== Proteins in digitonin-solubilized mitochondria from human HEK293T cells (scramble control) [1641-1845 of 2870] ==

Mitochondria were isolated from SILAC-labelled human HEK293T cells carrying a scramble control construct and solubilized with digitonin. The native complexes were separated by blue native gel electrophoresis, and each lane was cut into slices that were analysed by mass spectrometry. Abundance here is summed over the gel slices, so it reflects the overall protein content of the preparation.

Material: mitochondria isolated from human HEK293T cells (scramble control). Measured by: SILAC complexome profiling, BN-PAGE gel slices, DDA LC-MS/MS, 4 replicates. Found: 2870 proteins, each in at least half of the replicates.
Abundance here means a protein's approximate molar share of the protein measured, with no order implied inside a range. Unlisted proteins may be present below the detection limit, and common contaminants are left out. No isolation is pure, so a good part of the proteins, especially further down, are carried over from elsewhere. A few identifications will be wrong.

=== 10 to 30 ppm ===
Gene	Protein	Usual location
ABAT	4-aminobutyrate aminotransferase, mitochondrial	
ACTN1	Alpha-actinin-1	cytoplasm and cytoskeleton
ADSS2	Adenylosuccinate synthetase isozyme 2	cytoplasm and mitochondrion
AGPAT1	1-acyl-sn-glycerol-3-phosphate acyltransferase alpha	endoplasmic reticulum
AHSA1	Activator of 90 kDa heat shock protein ATPase homolog 1	cytoplasm and cytosol
AK1	Adenylate kinase isoenzyme 1	
ALG11	GDP-Man:Man(3)GlcNAc(2)-PP-Dol alpha-1,2-mannosyltransferase	
ALG2	Alpha-1,3/1,6-mannosyltransferase ALG2	endoplasmic reticulum
ALKBH7	Alpha-ketoglutarate-dependent dioxygenase alkB homolog 7, mitochondrial	mitochondrion
AP1G1	AP-1 complex subunit gamma-1	Golgi and cytoplasmic vesicle
ARL15	ADP-ribosylation factor-like protein 15	
ARL6	ADP-ribosylation factor-like protein 6	cell projection and cilium membrane
ATL2	Atlastin-2	endoplasmic reticulum
B4GALT5	Beta-1,4-galactosyltransferase 5	Golgi
BOD1	Biorientation of chromosomes in cell division protein 1	cytoplasm and cytoskeleton
BOLA1	BolA-like protein 1	mitochondrion
BZW1	eIF5-mimic protein 2	
C10orf90	Chromosome 10 open reading frame 90	
C7orf50	Chromosome 7 open reading frame 50	
CAD	Multifunctional protein CAD	cytoplasm and nucleus
CAND1	Cullin-associated NEDD8-dissociated protein 1	cytoplasm and nucleus
CAP1	Adenylyl cyclase-associated protein 1	cell membrane
CAPRIN1	Cell cycle associated protein 1	
CCNB1	G2/mitotic-specific cyclin-B1	cytoplasm and nucleus
CD46	Membrane cofactor protein	
CHCHD7	Coiled-coil-helix-coiled-coil-helix domain containing 7	
CHID1	Chitinase domain-containing protein 1	secreted and lysosome
CHORDC1	Cysteine and histidine-rich domain-containing protein 1	
CKS1B	Cyclin-dependent kinases regulatory subunit 1	
CKS2	Cyclin-dependent kinases regulatory subunit 2	
CLDND1	Claudin domain-containing protein 1	cell junction and tight junction
CLIC4	Chloride intracellular channel protein 4	cytoplasm and cytoskeleton
CMPK1	UMP-CMP kinase	nucleus and cytoplasm
CNNM3	Metal transporter CNNM3	cell membrane
CNPY3	Protein canopy homolog 3	endoplasmic reticulum
COL6A1	Collagen alpha-1(VI) chain	secreted and extracellular space
CPD	Carboxypeptidase D	cell membrane
CTSA	Carboxypeptidase	
DDAH1	N(G),N(G)-dimethylarginine dimethylaminohydrolase 1	
DDX6	Probable ATP-dependent RNA helicase DDX6	cytoplasm and p-body
DIAPH1	Protein diaphanous homolog 1	cell membrane and cell projection
DLG1	Disks large homolog 1	cell membrane and basolateral cell membrane
DNAJA1	DnaJ homolog subfamily A member 1	membrane and cytoplasm
DNAJB12	DnaJ (Hsp40) homolog, subfamily B, member 12, isoform CRA_c	
DNAJC10	DnaJ homolog subfamily C member 10	
DNPH1	2'-deoxynucleoside 5'-phosphate N-hydrolase 1	
DOLK	Dolichol kinase	endoplasmic reticulum
DRG1	Developmentally-regulated GTP-binding protein 1	nucleus and cytoplasm
DYNLL2	Dynein light chain 2, cytoplasmic	cytoplasm and cytoskeleton
EIF2S3	Eukaryotic translation initiation factor 2 subunit 3	cytoplasm and cytosol
EIF3A	Eukaryotic translation initiation factor 3 subunit A	cytoplasm
EIF3B	Eukaryotic translation initiation factor 3 subunit B	cytoplasm and stress granule
EIF3D	Eukaryotic translation initiation factor 3 subunit D	cytoplasm
EIF3F	Eukaryotic translation initiation factor 3 subunit F	
EIF3G	Eukaryotic translation initiation factor 3 subunit G	
EIF4A3	Eukaryotic initiation factor 4A-III	nucleus and cytoplasm
ELOVL1	Very long chain fatty acid elongase 1	endoplasmic reticulum
ENDOD1	Endonuclease domain-containing 1 protein	secreted
ERGIC2	Endoplasmic reticulum-Golgi intermediate compartment protein 2	endoplasmic reticulum and Golgi
EWSR1	EWS RNA binding protein 1	
FAM50A	Protein FAM50A	nucleus
FARSA	Phenylalanine--tRNA ligase alpha subunit	cytoplasm
FKBP7	Peptidyl-prolyl cis-trans isomerase FKBP7	endoplasmic reticulum
FLVCR1	Choline/ethanolamine transporter FLVCR1	cell membrane and mitochondrion
FOXRED2	FAD-dependent oxidoreductase domain-containing protein 2	endoplasmic reticulum
FUBP1	Far upstream element binding protein 1	
G6PD	Glucose-6-phosphate 1-dehydrogenase	
GCN1	Stalled ribosome sensor GCN1	cytoplasm
GET1	Guided entry of tail-anchored proteins factor 1	endoplasmic reticulum
GLG1	Golgi apparatus protein 1	Golgi and cytoplasm
GOT1	Aspartate aminotransferase, cytoplasmic	cytoplasm
GPAT4	Glycerol-3-phosphate acyltransferase 4	endoplasmic reticulum
GPX4	Glutathione peroxidase	
GPX8	Probable glutathione peroxidase 8	membrane
GSTM3	Glutathione S-transferase Mu 3	cytoplasm
GSTO1	Glutathione S-transferase omega-1	cytoplasm and cytosol
GTF2I	General transcription factor IIi	
GUF1	Translation factor GUF1, mitochondrial	mitochondrion
HNRNPL	Heterogeneous nuclear ribonucleoprotein L	nucleus and nucleoplasm
HS2ST1	Heparan sulfate 2-O-sulfotransferase 1	
HSPE1-MOB4	10 kDa heat shock protein, mitochondrial	
IFT25	Intraflagellar transport protein 25 homolog	cell projection and cilium
IGSF8	Immunoglobulin superfamily member 8	cell membrane
IPO7	Importin-7	cytoplasm and nucleus
ITGA2	Integrin alpha-2	membrane
KIF11	Kinesin-like protein KIF11	cytoplasm and cytoskeleton
LMBRD1	LMBR1 domain containing 1	
LRRC8A	Volume-regulated anion channel subunit LRRC8A	cell membrane and lysosome
LYZ	Lysozyme C	secreted
M6PR	Cation-dependent mannose-6-phosphate receptor	lysosome
MAOA	Amine oxidase [flavin-containing] A	mitochondrion
MAPK1	Mitogen-activated protein kinase 1	cytoplasm and cytoskeleton
MCUR1	Mitochondrial calcium uniporter regulator 1	mitochondrion
MOB1A	MOB kinase activator 1A	
MPP1	MAGUK p55 scaffold protein 1	
MPP2	MAGUK p55 subfamily member 2	cytoplasm and cytoskeleton
MRTFB	Myocardin-related transcription factor B	nucleus
MTG1	Mitochondrial GTPase 1	
MYO19	Unconventional myosin-XIX	mitochondrion and cytoplasm
NANS	N-acetylneuraminate-9-phosphate synthase	
NBAS	NBAS subunit of NRZ tethering complex	cytoplasm and endoplasmic reticulum
NCAM1	Neural cell adhesion molecule 1	cell membrane and secreted
NECAP2	NECAP endocytosis associated 2	
NEU1	Sialidase-1	lysosome and cell membrane
NFU1	NFU1 iron-sulfur cluster scaffold homolog, mitochondrial	mitochondrion and cytoplasm
NGRN	Neugrin	nucleus and secreted
NHERF1	Na(+)/H(+) exchange regulatory cofactor NHE-RF1	cytoplasm and apical cell membrane
NOA1	Nitric oxide-associated protein 1	mitochondrion
NUDT1	Oxidized purine nucleoside triphosphate hydrolase	cytoplasm and cytosol
NUDT21	Cleavage and polyadenylation specificity factor subunit 5	nucleus and cytoplasm
NUDT9	ADP-ribose pyrophosphatase, mitochondrial	mitochondrion
OCLN	Occludin	
ODR4	Protein odr-4 homolog	membrane
OMA1	Metalloendopeptidase OMA1, mitochondrial	mitochondrion
ORMDL3	ORM1-like protein 3	endoplasmic reticulum
OTUB1	ubiquitinyl hydrolase 1	
P3H3	Prolyl 3-hydroxylase 3	endoplasmic reticulum
P3H4	Endoplasmic reticulum protein SC65	endoplasmic reticulum
PBXIP1	Pre-B-cell leukemia transcription factor-interacting protein 1	cytoplasm and cytoskeleton
PDAP1	28 kDa heat- and acid-stable phosphoprotein	
PDCD6	Programmed cell death protein 6	endoplasmic reticulum and cytoplasmic vesicle
PDCD6IP	Programmed cell death 6-interacting protein	cytoplasm and cytosol
PDK1	[Pyruvate dehydrogenase (acetyl-transferring)] kinase isozyme 1, mitochondrial	mitochondrion
PDP2	[Pyruvate dehydrogenase [acetyl-transferring]]-phosphatase 2, mitochondrial	mitochondrion
PEPD	Xaa-Pro dipeptidase	
PFDN2	Prefoldin subunit 2	nucleus and cytoplasm
PKN2	Serine/threonine-protein kinase N2	cytoplasm and nucleus
PLPBP	Pyridoxal phosphate binding protein	
PLSCR1	Phospholipid scramblase	
PNPO	Pyridoxine-5'-phosphate oxidase	
POLG	DNA polymerase subunit gamma-1	mitochondrion
PPP1CC	Serine/threonine-protein phosphatase	
PPT2	Palmitoyl-protein thioesterase 2	
PRKDC	DNA-dependent protein kinase catalytic subunit	nucleus and nucleolus
PSAP	Prosaposin	lysosome and secreted
PSEN2	Presenilin-2	endoplasmic reticulum and Golgi
PSMB1	Proteasome subunit beta type-1	cytoplasm and nucleus
PSMB4	Proteasome subunit beta type-4	cytoplasm and nucleus
PSMC1	26S proteasome regulatory subunit 4	cytoplasm and nucleus
PSMD11	26S proteasome non-ATPase regulatory subunit 11	nucleus and cytoplasm
PSMD13	26S proteasome non-ATPase regulatory subunit 13	
PSMD7	26S proteasome non-ATPase regulatory subunit 7	
PVR	PVR cell adhesion molecule	
PYCR3	Pyrroline-5-carboxylate reductase	
QPCTL	Glutaminyl-peptide cyclotransferase like	
QTRT1	Queuine tRNA-ribosyltransferase catalytic subunit 1	cytoplasm and mitochondrion
RAP1A	Ras-related protein Rap-1A	cell membrane and cytoplasm
RDH10	Retinol dehydrogenase 10	microsome membrane and endoplasmic reticulum
RHEB	GTP-binding protein Rheb	endomembrane system and lysosome
RMDN2	Regulator of microtubule dynamics protein 2	membrane and cytoplasm
RNF5	E3 ubiquitin-protein ligase RNF	
RP2	Protein XRP2	cell membrane and cell projection
RPA1	Replication protein A 70 kDa DNA-binding subunit	nucleus and pml body
RPUSD3	Mitochondrial mRNA pseudouridine synthase RPUSD3	mitochondrion
RTN4IP1	NAD(P)H oxidoreductase RTN4IP1, mitochondrial	mitochondrion
SCAMP1	Secretory carrier-associated membrane protein	
SDF2	Stromal cell-derived factor 2	secreted
SDF4	45 kDa calcium-binding protein	
SDHAF2	Succinate dehydrogenase assembly factor 2, mitochondrial	
SEC11C	Signal peptidase complex catalytic subunit SEC11	
SELENOT	Selenoprotein T	
SFXN5	Sideroflexin-5	mitochondrion
SLC25A25	Mitochondrial adenyl nucleotide antiporter SLC25A25	mitochondrion
SLC35B2	Adenosine 3'-phospho 5'-phosphosulfate transporter 1	Golgi
SLC35F2	Solute carrier family 35 member F2	membrane
SLC39A1	Solute carrier family 39 member 1	
SLC5A3	Sodium/myo-inositol cotransporter	apical cell membrane and basolateral cell membrane
SLC6A15	Sodium-dependent neutral amino acid transporter B(0)AT2	membrane
SLC7A2	Solute carrier family 7 member 2	
SNAP29	Synaptosomal-associated protein 29	cytoplasm and Golgi
SNRPN	Small nuclear ribonucleoprotein polypeptide N	
SPTBN1	Spectrin beta chain, non-erythrocytic 1	cytoplasm and cytoskeleton
SQLE	Squalene monooxygenase	
SRM	Spermidine synthase	
SRSF7	Serine and arginine rich splicing factor 7	
STAU1	Double-stranded RNA-binding protein Staufen homolog 1	cytoplasm and rough endoplasmic reticulum
STMN1	Stathmin	
STRN	Striatin	cytoplasm and membrane
STX18	Syntaxin-18	endoplasmic reticulum and Golgi
STX3	Syntaxin 3	
SUN2	Sad1 and UNC84 domain containing 2	
TARDBP	TAR DNA-binding protein 43	nucleus and cytoplasm
TARS1	Threonine--tRNA ligase 1, cytoplasmic	cytoplasm
TLN1	Talin-1	cell projection and ruffle membrane
TM2D3	TM2 domain containing 3	
TMEM138	Transmembrane protein 138	
TMEM161A	Transmembrane protein 161A	
TMEM186	Transmembrane protein 186	mitochondrion
TMEM245	Transmembrane protein 245	membrane
TMEM30A	Cell cycle control protein 50A	membrane and cell membrane
TUBA1C	Tubulin alpha chain	
TUBB8	Tubulin beta-8 chain	cytoplasm and cytoskeleton
TYSND1	Peroxisomal leader peptide-processing protease	peroxisome
UBAC2	Ubiquitin-associated domain-containing protein 2	endoplasmic reticulum
UBAP2L	Ubiquitin associated protein 2 like	
UBE2J1	Ubiquitin-conjugating enzyme E2 J1	endoplasmic reticulum
UBE2M	NEDD8-conjugating enzyme Ubc12	
UBE2S	Ubiquitin-conjugating enzyme E2 S	
UBQLN1	Ubiquilin-1	cytoplasm and nucleus
UROD	Uroporphyrinogen decarboxylase	
USP9X	Ubiquitin carboxyl-terminal hydrolase 9X	cytoplasm and cytosol
VARS2	valine--tRNA ligase	
VPS26A	Vacuolar protein sorting-associated protein 26A	cytoplasm and endosome membrane
VWA8	von Willebrand factor A domain-containing protein 8	mitochondrion and peroxisome
WDR77	WD repeat domain 77	